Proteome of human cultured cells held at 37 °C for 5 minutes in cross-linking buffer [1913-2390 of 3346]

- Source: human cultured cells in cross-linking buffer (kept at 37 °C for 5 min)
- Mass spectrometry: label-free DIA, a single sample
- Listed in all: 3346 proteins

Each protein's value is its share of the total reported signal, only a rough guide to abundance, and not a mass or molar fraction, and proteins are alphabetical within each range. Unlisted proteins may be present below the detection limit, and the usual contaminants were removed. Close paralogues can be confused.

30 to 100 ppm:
Protein AATF (AATF); Palmitoyl-protein thioesterase ABHD10, mitochondrial (ABHD10); Putative protein-lysine deacylase ABHD14B (ABHD14B); 3-ketoacyl-CoA thiolase, peroxisomal (ACAA1); Golgi resident protein GCP60 (ACBD3); Cytosolic acyl coenzyme A thioester hydrolase (ACOT7); Actin-like protein 6A (ACTL6A); Adhesion G protein-coupled receptor E5 (ADGRE5); Activity-dependent neuroprotector homeobox protein (ADNP); Anterior gradient protein 2 homolog (AGR2/AGR3); Protein AHNAK2 (AHNAK2); tRNA endonuclease ANKZF1 (ANKZF1); Annexin A7 (ANXA7); AP-1 complex subunit gamma-1 (AP1G1); AP-3 complex subunit beta-1 (AP3B1); DNA dC->dU-editing enzyme APOBEC-3C (APOBEC3C); Rho guanine nucleotide exchange factor 2 (ARHGEF2); Probable bifunctional dTTP/UTP pyrophosphatase/methyltransferase protein (ASMTL); ATPase family AAA domain-containing protein 2 (ATAD2).
Atlastin-2 (ATL2); Atlastin-3 (ATL3); Beta-1,4-galactosyltransferase 1 (B4GALT1); Pre-mRNA-splicing factor SPF27 (BCAS2); Bcl-2-like protein 13 (BCL2L13); Ribosome biogenesis protein BMS1 homolog (BMS1); Biorientation of chromosomes in cell division protein 1-like 1 (BOD1L1); Bromodomain-containing protein 3 (BRD3); Bone marrow stromal antigen 2 (BST2); Uncharacterized protein C11orf98 (C11orf98); Protein C10 (C12orf57); Coiled-coil domain-containing protein 124 (CCDC124); CD276 antigen (CD276); CD2 antigen cytoplasmic tail-binding protein 2 (CD2BP2); Parafibromin (CDC73); CCAAT/enhancer-binding protein beta (CEBPB); Chromatin assembly factor 1 subunit B (CHAF1B); MICOS complex subunit MIC25 (CHCHD6); Protein cholesin (CHLSN).
Probable cytosolic iron-sulfur protein assembly protein CIAO1 (CIAO1); Cold-inducible RNA-binding protein (CIRBP); Putative lipid scramblase CLPTM1 (CLPTM1); N-acylneuraminate cytidylyltransferase (CMAS); CCR4-NOT transcription complex subunit 10 (CNOT10); CCR4-NOT transcription complex subunit 9 (CNOT9); Conserved oligomeric Golgi complex subunit 4 (COG4); COP9 signalosome complex subunit 5 (COPS5); Ubiquinone biosynthesis protein COQ9, mitochondrial (COQ9); Coronin-6 (CORO6/CORO1C); Cytochrome c oxidase subunit 7C, mitochondrial (COX7C); Copine-1 (CPNE1); Oxygen-dependent coproporphyrinogen-III oxidase, mitochondrial (CPOX); Casein kinase II subunit alpha' (CSNK2A2); Cystathionine gamma-lyase (CTH); Catenin beta-1 (CTNNB1); Lysosomal protective protein (CTSA); Cullin-3 (CUL3); Copper homeostasis protein cutC homolog (CUTC).
Disabled homolog 2 (DAB2); Lipoamide acyltransferase component of branched-chain alpha-keto acid dehydrogenase complex, mitochondrial (DBT); DDB1- and CUL4-associated factor 1 (DCAF1); Deoxycytidine kinase (DCK); Probable ATP-dependent RNA helicase DHX37 (DHX37); Dystrophin (DMD); DnaJ homolog subfamily C member 2 (DNAJC2); Deoxynucleotidyltransferase terminal-interacting protein 2 (DNTTIP2); Dolichol-phosphate mannosyltransferase subunit 3 (DPM3); Eukaryotic translation initiation factor 2A (EIF2A); Translation initiation factor eIF2B subunit delta (EIF2B4); Eukaryotic translation initiation factor 3 subunit G (EIF3G); Eukaryotic translation initiation factor 3 subunit J (EIF3J); Engulfment and cell motility protein 2 (ELMO2); Elongin-C (ELOC); Elongator complex protein 3 (ELP3); Extended synaptotagmin-2 (ESYT2); Exosome complex component CSL4 (EXOSC1); Exosome complex component MTR3 (EXOSC6).
Exosome complex component RRP42 (EXOSC7); Protein FAM98A (FAM98A); Fermitin family homolog 2 (FERMT2); Mitochondrial fission 1 protein (FIS1); Fibronectin type-III domain-containing protein 3A (FNDC3A); Transcriptional repressor p66-beta (GATAD2B); 1,4-alpha-glucan-branching enzyme (GBE1); Golgi-specific brefeldin A-resistance guanine nucleotide exchange factor 1 (GBF1); GTP cyclohydrolase 1 feedback regulatory protein (GCHFR); Gem-associated protein 4 (GEMIN4); Ribosome-releasing factor 2, mitochondrial (GFM2); Growth hormone-inducible transmembrane protein (GHITM); mRNA export factor GLE1 (GLE1); Glutaminase kidney isoform, mitochondrial (GLS); Guanine nucleotide-binding protein G(i) subunit alpha-1 (GNAI1); Guanine nucleotide-binding protein subunit beta-4 (GNB4); Nucleolar GTP-binding protein 2 (GNL2); Golgin subfamily A member 2 (GOLGA2); Golgi reassembly-stacking protein 2 (GORASP2).
G patch domain-containing protein 4 (GPATCH4); Retinoic acid-induced protein 3 (GPRC5A); Protein Aster-B (GRAMD1B); GTP-binding protein 1 (GTPBP1); HAUS augmin-like complex subunit 8 (HAUS8); Histone deacetylase 3 (HDAC3); Haloacid dehalogenase-like hydrolase domain-containing protein 3 (HDHD3); HEAT repeat-containing protein 3 (HEATR3); High mobility group protein B3 (HMGB3); Heme oxygenase 2 (HMOX2); GTPase HRas (HRAS/NRAS/KRAS); Very-long-chain 3-oxoacyl-CoA reductase (HSD17B12); Putative heat shock protein HSP 90-beta 4 (HSP90AB4P); Protein HTATIP2 (HTATIP2); Insulin-degrading enzyme (IDE); Protein Red (IK); Inositol monophosphatase 1 (IMPA1); Inositol monophosphatase 2 (IMPA2); Interferon regulatory factor 2-binding protein 2 (IRF2BP2).
Insulin receptor substrate 2 (IRS2); Pre-mRNA-splicing factor ISY1 homolog (ISY1); Isovaleryl-CoA dehydrogenase, mitochondrial (IVD); Jupiter microtubule associated homolog 1 (JPT1); Kinesin-like protein KIF11 (KIF11); Protein KRI1 homolog (KRI1); Glutathione S-transferase LANCL1 (LANCL1); La-related protein 4 (LARP4); Leucine--tRNA ligase, mitochondrial (LARS2); Ribosomal biogenesis protein LAS1L (LAS1L); Delta(14)-sterol reductase LBR (LBR); Inner nuclear membrane protein Man1 (LEMD3); Luc7-like protein 3 (LUC7L3); Dual specificity mitogen-activated protein kinase kinase 1 (MAP2K1/MAP2K2); Calcium uniporter protein, mitochondrial (MCU); Mediator of DNA damage checkpoint protein 1 (MDC1); LRP chaperone MESD (MESD); Microfibrillar-associated protein 1 (MFAP1); Microsomal glutathione S-transferase 2 (MGST2).
Multiple inositol polyphosphate phosphatase 1 (MINPP1); Myeloid leukemia factor 2 (MLF2); Methylmalonyl-CoA mutase, mitochondrial (MMUT); MAGUK p55 subfamily member 7 (MPP7); Large ribosomal subunit protein bL17m (MRPL17); Large ribosomal subunit protein uL2m (MRPL2); Large ribosomal subunit protein uL22m (MRPL22); Large ribosomal subunit protein uL23m (MRPL23); Large ribosomal subunit protein mL38 (MRPL38); Large ribosomal subunit protein uL4m (MRPL4); Large ribosomal subunit protein mL45 (MRPL45); Large ribosomal subunit protein uL29m (MRPL47); Large ribosomal subunit protein mL49 (MRPL49); Small ribosomal subunit protein uS14m (MRPS14); Small ribosomal subunit protein bS16m (MRPS16); Small ribosomal subunit protein mS31 (MRPS31); RNA-binding protein Musashi homolog 2 (MSI2); Bifunctional methylenetetrahydrofolate dehydrogenase/cyclohydrolase, mitochondrial (MTHFD2); Serine/threonine-protein kinase mTOR (MTOR).
Metaxin-1 (MTX1); c-Myc-binding protein (MYCBP); Unconventional myosin-XVIIIa (MYO18A); Nucleus accumbens-associated protein 1 (NACC1); Nicotinate phosphoribosyltransferase (NAPRT); Neuron navigator 1 (NAV1); Nuclear cap-binding protein subunit 2 (NCBP2); Nck-associated protein 1 (NCKAP1); Nuclear receptor corepressor 1 (NCOR1); NADH dehydrogenase [ubiquinone] iron-sulfur protein 5 (NDUFS5); NADH dehydrogenase [ubiquinone] iron-sulfur protein 6, mitochondrial (NDUFS6); Serine/threonine-protein kinase Nek7 (NEK7); Neudesin (NENF); Notchless protein homolog 1 (NLE1); Nicotinamide N-methyltransferase (NNMT); Nucleolar complex protein 3 homolog (NOC3L); Nucleolar complex protein 4 homolog (NOC4L); Nucleolar protein 10 (NOL10); Polynucleotide 5'-hydroxyl-kinase NOL9 (NOL9).
NPC intracellular cholesterol transporter 1 (NPC1); Ribosyldihydronicotinamide dehydrogenase [quinone] (NQO2); Nucleobindin-1 (NUCB1); FMR1-interacting protein NUFIP2 (NUFIP2); Ornithine aminotransferase, mitochondrial (OAT); Protein O-GlcNAcase (OGA); Opioid growth factor receptor (OGFR); Oxysterol-binding protein 1 (OSBP/OSBP2); Oxysterol-binding protein-related protein 11 (OSBPL11); Oxysterol-binding protein-related protein 8 (OSBPL8); Poly(ADP-ribose) glycohydrolase (PARG); Proprotein convertase subtilisin/kexin type 9 (PCSK9); cGMP-inhibited 3',5'-cyclic phosphodiesterase 3A (PDE3A); Pyruvate dehydrogenase protein X component, mitochondrial (PDHX); [Pyruvate dehydrogenase (acetyl-transferring)] kinase isozyme 3, mitochondrial (PDK3); Sister chromatid cohesion protein PDS5 homolog B (PDS5B); Peroxisomal biogenesis factor 19 (PEX19); Phosphoglycerate mutase 2 (PGAM2); Phosphorylase b kinase gamma catalytic chain, liver/testis isoform (PHKG2).
Piezo-type mechanosensitive ion channel component 1 (PIEZO1); GPI ethanolamine phosphate transferase 3, catalytic subunit (PIGO); Cytosolic phospholipase A2 (PLA2G4A); Putative phospholipase B-like 2 (PLBD2); Perilipin-2 (PLIN2); DNA polymerase delta subunit 3 (POLD3); DNA-directed RNA polymerase I subunit RPA34 (POLR1G); Peptidyl-prolyl cis-trans isomerase-like 1 (PPIL1); Palmitoyl-protein thioesterase 1 (PPT1); Prolyl endopeptidase (PREP); Pre-mRNA-splicing factor 38A (PRPF38A); Protein PRRC1 (PRRC1); Ras-related protein Rab-22A (RAB22A/RAB31); Ras-related protein Rab-27B (RAB27B/RAB27A); Ras-related protein Rap-1b-like protein (RAP1BL/RAP1B); RNA-binding protein 15 (RBM15); Splicing factor 45 (RBM17); RNA-binding protein 28 (RBM28); Reticulocalbin-2 (RCN2).
REST corepressor 1 (RCOR1); Retinol dehydrogenase 13 (RDH13); Receptor expression-enhancing protein 5 (REEP5); RNA exonuclease 4 (REXO4); GTP-binding protein Rheb (RHEB); Mitochondrial Rho GTPase 1 (RHOT1); Replication protein A 32 kDa subunit (RPA2); Regulation of nuclear pre-mRNA domain-containing protein 1B (RPRD1B); RNA polymerase-associated protein RTF1 homolog (RTF1); Signal peptidase complex catalytic subunit SEC11A (SEC11A); Protein transport protein Sec24A (SEC24A); Protein transport protein Sec24B (SEC24B); Protein transport protein Sec61 subunit alpha isoform 1 (SEC61A1); Protein transport protein Sec61 subunit beta (SEC61B); Paired amphipathic helix protein Sin3a (SIN3A); Superkiller complex protein 8 (SKIC8); Electrogenic aspartate/glutamate antiporter SLC25A12, mitochondrial (SLC25A12); Adenosine 3'-phospho 5'-phosphosulfate transporter 1 (SLC35B2); Schlafen family member 5 (SLFN5).
SWI/SNF-related matrix-associated actin-dependent regulator of chromatin subfamily A member 4 (SMARCA4); SWI/SNF complex subunit SMARCC2 (SMARCC2); U1 small nuclear ribonucleoprotein A (SNRPA); SNW domain-containing protein 1 (SNW1); SPRY domain-containing protein 4 (SPRYD4); Sequestosome-1 (SQSTM1); Serine/arginine-rich splicing factor 5 (SRSF5); Signal transducer and activator of transcription 5B (STAT5B/STAT5A); Syntaxin-binding protein 3 (STXBP3); SURP and G-patch domain-containing protein 2 (SUGP2); Transcription elongation factor SPT5 (SUPT5H); Surfeit locus protein 1 (SURF1); Transforming acidic coiled-coil-containing protein 2 (TACC2); Tapasin (TAPBP); Tubulin-specific chaperone D (TBCD); Testis-expressed protein 10 (TEX10); Dimethyladenosine transferase 1, mitochondrial (TFB1M); Transmembrane emp24 domain-containing protein 1 (TMED1); Transmembrane protein 263 (TMEM263).
Protein O-mannosyl-transferase TMTC3 (TMTC3); Target of EGR1 protein 1 (TOE1); Mitochondrial import receptor subunit TOM34 (TOMM34); Tropomyosin beta chain (TPM2/TPM4); Trafficking protein particle complex subunit 3 (TRAPPC3); E3 ubiquitin-protein ligase TRIM47 (TRIM47); Cdc42-interacting protein 4 (TRIP10); Thyroid receptor-interacting protein 6 (TRIP6); CCA tRNA nucleotidyltransferase 1, mitochondrial (TRNT1); Translin (TSN); Tubulin gamma-2 chain (TUBG2/TUBG1); Thioredoxin domain-containing protein 17 (TXNDC17); Ubiquilin-1 (UBQLN1); Cytochrome b-c1 complex subunit Rieske, mitochondrial (UQCRFS1); Uroporphyrinogen decarboxylase (UROD); U3 small nucleolar RNA-associated protein 14 homolog A (UTP14A); Prefoldin subunit 3 (VBP1); Vacuolar protein sorting-associated protein 4B (VPS4B/FIGNL1/VPS4A); Tryptophan--tRNA ligase, mitochondrial (WARS2).
WASH complex subunit 2A (WASHC2A/WASHC2C); WD repeat-containing protein 5 (WDR5); WD repeat-containing protein 70 (WDR70); WD repeat-containing protein 75 (WDR75); Serine/threonine-protein kinase WNK1 (WNK1); DNA repair protein XRCC1 (XRCC1); ATP-dependent zinc metalloprotease YME1L1 (YME1L1); Zinc finger Ran-binding domain-containing protein 2 (ZRANB2).

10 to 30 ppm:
ATP-binding cassette sub-family C member 4 (ABCC4); Acetyl-CoA carboxylase 2 (ACACB/ACACA); Short-chain specific acyl-CoA dehydrogenase, mitochondrial (ACADS); Disintegrin and metalloproteinase domain-containing protein 9 (ADAM9); ADP-dependent glucokinase (ADPGK); GTP:AMP phosphotransferase AK3, mitochondrial (AK3); Succinate-semialdehyde dehydrogenase, mitochondrial (ALDH5A1); Rabankyrin-5 (ANKFY1); Serine/threonine-protein phosphatase 6 regulatory ankyrin repeat subunit A (ANKRD28); Acidic leucine-rich nuclear phosphoprotein 32 family member E (ANP32E); Arylsulfatase A (ARSA); Potassium-transporting ATPase alpha chain 1 (ATP4A); Ataxin-2 (ATXN2); Vesicle transport protein SEC20 (BNIP1).
Golgi-resident adenosine 3',5'-bisphosphate 3'-phosphatase (BPNT2); eIF5-mimic protein 2 (BZW1); Histone-arginine methyltransferase CARM1 (CARM1); F-actin-uncapping protein LRRC16A (CARMIL1); Coiled-coil domain-containing protein 86 (CCDC86); Translation initiation factor eIF2 assembly protein (CDC123); Cyclin-dependent kinase inhibitor 2A (CDKN2A); Ceramide synthase 2 (CERS2); Chromatin target of PRMT1 protein (CHTOP); CDGSH iron-sulfur domain-containing protein 2 (CISD2); Methylosome subunit pICln (CLNS1A); Carboxymethylenebutenolidase homolog (CMBL); Catechol O-methyltransferase domain-containing protein 1 (COMTD1); Carboxypeptidase M (CPM).
Carnitine O-acetyltransferase (CRAT); Cysteine-rich protein 2 (CRIP2); C-terminal-binding protein 2 (CTBP2); Catenin alpha-2 (CTNNA2/CTNNA1); Homeobox protein cut-like 1 (CUX1); Drebrin-like protein (DBNL); Dynactin subunit 4 (DCTN4); dCTP pyrophosphatase 1 (DCTPP1); DDRGK domain-containing protein 1 (DDRGK1); Putative ATP-dependent DNA helicase DDX12 (DDX12P/DDX11L8/DDX11); Probable ATP-dependent RNA helicase DDX28 (DDX28); Probable ATP-dependent RNA helicase DDX59 (DDX59); Dihydroorotate dehydrogenase (quinone), mitochondrial (DHODH); DnaJ homolog subfamily C member 10 (DNAJC10).
Dr1-associated corepressor (DRAP1); Cytoplasmic dynein 1 light intermediate chain 1 (DYNC1LI1); Cytoplasmic dynein 1 light intermediate chain 2 (DYNC1LI2); Endothelin-converting enzyme-like 1 (ECEL1); Eukaryotic translation initiation factor 1A, X-chromosomal (EIF1AX/EIF1AY); Translation initiation factor eIF2B subunit alpha (EIF2B1); Elongin-B (ELOB); ER membrane protein complex subunit 4 (EMC4); Endoplasmic reticulum membrane protein complex subunit 7 (EMC7); E1A-binding protein p400 (EP400); Band 4.1-like protein 1 (EPB41L1); Endoplasmic reticulum-Golgi intermediate compartment protein 2 (ERGIC2); Envoplakin (EVPL); Exosome complex component RRP41 (EXOSC4).
Histone-lysine N-methyltransferase EZH2 (EZH2); Acyl-CoA (8-3)-desaturase (FADS1); Protein FAM50A (FAM50A); Four and a half LIM domains protein 2 (FHL2); FAD synthase (FLAD1); Protein FRG1 (FRG1); Glyoxalase domain-containing protein 4 (GLOD4); Cytokine-like nuclear factor N-PAC (GLYR1); Mannose-1-phosphate guanylyltransferase catalytic subunit beta (GMPPB); GMP reductase 2 (GMPR2); Glucosamine-6-phosphate deaminase 2 (GNPDA2/GNPDA1); General transcription factor 3C polypeptide 3 (GTF3C3); General transcription factor 3C polypeptide 5 (GTF3C5); Histidine--tRNA ligase, mitochondrial (HARS2/HARS1).
Histone deacetylase 2 (HDAC2); Huntingtin-interacting protein 1 (HIP1); (3R)-3-hydroxyacyl-CoA dehydrogenase (HSD17B8); Immunoglobulin-binding protein 1 (IGBP1); Importin-11 (IPO11); Protein IWS1 homolog (IWS1); Jupiter microtubule associated homolog 2 (JPT2); Transcription factor JunB (JUNB); 3-ketodihydrosphingosine reductase (KDSR); Alpha-ketoglutarate dehydrogenase component 4 (KGD4); La-related protein 4B (LARP4B); DNA ligase 1 (LIG1); Lysophospholipid acyltransferase LPCAT4 (LPCAT4); Alpha-2-macroglobulin receptor-associated protein (LRPAP1).
Leucine-rich repeat flightless-interacting protein 1 (LRRFIP1); Alpha-mannosidase 2 (MAN2A1); Lysosomal alpha-mannosidase (MAN2B1); Microtubule-associated protein 1S (MAP1S); Methionine aminopeptidase 1 (METAP1); Mitofusin-1 (MFN1); Corrinoid adenosyltransferase MMAB (MMAB); ER membrane protein complex subunit 5 (MMGT1); U3 small nucleolar ribonucleoprotein protein MPP10 (MPHOSPH10); Methylthioribose-1-phosphate isomerase (MRI1); Large ribosomal subunit protein bL21m (MRPL21); Large ribosomal subunit protein uL24m (MRPL24); Large ribosomal subunit protein uL3m (MRPL3); Large ribosomal subunit protein bL9m (MRPL9).
Small ribosomal subunit protein uS12m (MRPS12); Small ribosomal subunit protein mS40 (MRPS18B); Beta-soluble NSF attachment protein (NAPB/NAPA); NAD(P)H-hydrate epimerase (NAXE); Nibrin (NBN); NADH dehydrogenase [ubiquinone] 1 alpha subcomplex subunit 6 (NDUFA6); NADH dehydrogenase [ubiquinone] 1 beta subcomplex subunit 7 (NDUFB7); Negative elongation factor E (NELFE); 60S ribosome subunit biogenesis protein NIP7 homolog (NIP7); Nipped-B-like protein (NIPBL); RNA-binding protein NOB1 (NOB1); U3 small nucleolar RNA-associated protein NOL7 (NOL7); Nucleolar protein 9 (NOP9); Nuclear protein localization protein 4 homolog (NPLOC4).
NSFL1 cofactor p47 (NSFL1C); 5'-nucleotidase domain-containing protein 1 (NT5DC1); Nucleoporin Nup37 (NUP37); 2'-5'-oligoadenylate synthase 3 (OAS3); 2'-5'-oligoadenylate synthase-like protein (OASL); Oxysterol-binding protein-related protein 9 (OSBPL9); Ubiquitin thioesterase OTUB1 (OTUB1); RNA polymerase II-associated factor 1 homolog (PAF1); Palladin (PALLD); 2',5'-phosphodiesterase 12 (PDE12); 3',5'-cyclic-AMP phosphodiesterase 4D (PDE4D/PDE4A); Polyhomeotic-like protein 3 (PHC3); PHD finger protein 14 (PHF14); PHD finger protein 6 (PHF6).
Phosphorylase b kinase regulatory subunit alpha, liver isoform (PHKA2); GPI-anchor transamidase (PIGK); Phosphatidylinositol 4-phosphate 3-kinase C2 domain-containing subunit alpha (PIK3C2A); Plastin-1 (PLS1/PLS3); Protein O-glucosyltransferase 3 (POGLUT3); DNA polymerase alpha subunit B (POLA2); DNA-directed RNA polymerase I subunit RPA1 (POLR1A); DNA-directed RNA polymerase II subunit RPB11-b2 (POLR2J3/POLR2J2/POLR2J); Ribonuclease P protein subunit p20 (POP7); Liprin-beta-1 (PPFIBP1); Liprin-beta-2 (PPFIBP2/PPFIBP1); Protoporphyrinogen oxidase (PPOX); Serine/threonine-protein phosphatase 5 (PPP5C); Serine/threonine-protein phosphatase 6 catalytic subunit (PPP6C).
Polyglutamine-binding protein 1 (PQBP1); Protein arginine N-methyltransferase 3 (PRMT3); Mitochondrial ribonuclease P catalytic subunit (PRORP); Pumilio homolog 1 (PUM1); Poliovirus receptor (PVR); Pyrroline-5-carboxylate reductase 3 (PYCR3); Ras-related protein Rab-5A (RAB5A); Ras-related protein Rab-8B (RAB8B); Ras-related protein Rap-2c (RAP2C); RNA-binding protein 10 (RBM10); Probable RNA-binding protein 23 (RBM23/RBM39); RNA-binding protein 4B (RBM4B/RBM4); RUS family member 1 (RUSF1); Protein S100-P (S100P).
Secretory carrier-associated membrane protein 1 (SCAMP1); N-terminal kinase-like protein (SCYL1); Stromal cell-derived factor 2-like protein 1 (SDF2L1); 45 kDa calcium-binding protein (SDF4); Protein transport protein Sec61 subunit alpha isoform 2 (SEC61A2/SEC61A1); Selenoprotein F (SELENOF); Selenide, water dikinase 1 (SEPHS1); Protein SET (SET); Splicing factor 3B subunit 5 (SF3B5); Sphingosine-1-phosphate lyase 1 (SGPL1); Signal-induced proliferation-associated protein 1 (SIPA1); Kanadaptin (SLC4A1AP); U2 small nuclear ribonucleoprotein B'' (SNRPB2); Sorting nexin-5 (SNX5).
Mitochondrial inner membrane m-AAA protease component paraplegin (SPG7); SRSF protein kinase 1 (SRPK1); Cohesin subunit SA-1 (STAG1); Dolichyl-diphosphooligosaccharide--protein glycosyltransferase subunit STT3A (STT3A); Translational activator of cytochrome c oxidase 1 (TACO1); Tubulin-folding cofactor B (TBCB); Alpha-globin transcription factor CP2 (TFCP2); Protein TFG (TFG); Tight junction protein 1 (TJP1); Tight junction protein ZO-3 (TJP3); Transmembrane 9 superfamily member 2 (TM9SF2); Transmembrane emp24 domain-containing protein 5 (TMED5); Transmembrane protein 205 (TMEM205); Transportin-3 (TNPO3).
Targeting protein for Xklp2 (TPX2); Multifunctional methyltransferase subunit TRM112-like protein (TRMT112); tRNA (uracil-5-)-methyltransferase homolog A (TRMT2A); tRNA-splicing endonuclease subunit Sen34 (TSEN34); Gamma-tubulin complex component 3 (TUBGCP3); Thioredoxin reductase 2, mitochondrial (TXNRD2); NEDD8-activating enzyme E1 catalytic subunit (UBA3); Ubiquitin-associated protein 2 (UBAP2); Ubiquitin-conjugating enzyme E2 D2 (UBE2D2/UBE2D3); Ubiquitin-conjugating enzyme E2 G2 (UBE2G2); UDP-glucose:glycoprotein glucosyltransferase 2 (UGGT2/UGGT1); Ubiquitin carboxyl-terminal hydrolase 10 (USP10); Vesicle-associated membrane protein 8 (VAMP8); Protein virilizer homolog (VIRMA).
Actin-binding protein WASF2 (WASF2); WD repeat-containing protein 3 (WDR3); WD repeat-containing protein 62 (WDR62); YLP motif-containing protein 1 (YLPM1); Zinc finger CCCH domain-containing protein 13 (ZC3H13); Zinc finger CCCH domain-containing protein 14 (ZC3H14); Zinc finger CCCH domain-containing protein 18 (ZC3H18); E3 ubiquitin-protein ligase ZNF598 (ZNF598).